== Equus caballus YJU2B (Isoform of F6S9V0, Methylthioribose-1-phosphate isomerase) [F7DQY2] ==

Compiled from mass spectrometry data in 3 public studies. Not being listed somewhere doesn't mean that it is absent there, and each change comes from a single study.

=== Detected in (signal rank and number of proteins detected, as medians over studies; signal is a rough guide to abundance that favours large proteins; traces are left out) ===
myofibroblasts | rank 1400 of 3200 (1 study)
endometrium | rank 1300 of 2000 (1 study)
left atrium | rank 1600 of 3100 (1 study)
right atrium | rank 1600 of 3000 (1 study)